LOC100768693 Cathepsin L1, Cricetulus griseus

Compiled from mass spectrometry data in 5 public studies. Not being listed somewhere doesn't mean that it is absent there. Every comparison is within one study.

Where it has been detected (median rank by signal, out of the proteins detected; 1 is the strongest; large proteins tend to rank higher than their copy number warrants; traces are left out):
- CHO-K1 cells | #1300 of 4400 (3 studies, 1000 to 2500)
- CHO-K1GS cells | #1400 of 4700 (1 study)

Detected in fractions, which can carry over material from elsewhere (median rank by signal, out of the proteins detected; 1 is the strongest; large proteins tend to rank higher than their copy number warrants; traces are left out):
- CHO cells, culture medium | #170 of 1400 (1 study)

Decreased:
- non-antibody-producing CHO-K1GS cells grown in shake-flask culture; stationary phase (168 h) vs exponential growth phase (96 h): 2.1x (n=4)

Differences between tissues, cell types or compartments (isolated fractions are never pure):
- Cricetulus griseus CHO-K1 cells; small extracellular vesicles vs microvesicles, late death phase: quantified only in EV late death (n=2)